RNA helicase (At5g11200) in Arabidopsis thaliana

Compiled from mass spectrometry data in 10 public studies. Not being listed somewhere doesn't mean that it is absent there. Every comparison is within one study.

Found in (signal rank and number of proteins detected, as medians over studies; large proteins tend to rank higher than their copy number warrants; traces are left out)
- seed	no. 340 of 1400 (1 study)
- leaf	no. 540 of 2900 (6 studies, 340 to 720)
- leaf epidermis (Arabidopsis thaliana with Fusarium graminearum)	no. 600 of 3600 (1 study)
- leaf epidermis	no. 850 of 3700 (1 study)

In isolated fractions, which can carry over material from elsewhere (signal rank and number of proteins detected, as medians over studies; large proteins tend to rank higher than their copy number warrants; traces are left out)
- hypocotyl, cytosol	no. 550 of 2900 (1 study)
- cultured cells, clathrin-coated vesicles	no. 960 of 3400 (1 study)

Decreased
- 72 h vs 48 h after imbibition — seeds of Arabidopsis thaliana Col-0 — 1.9x (n=3)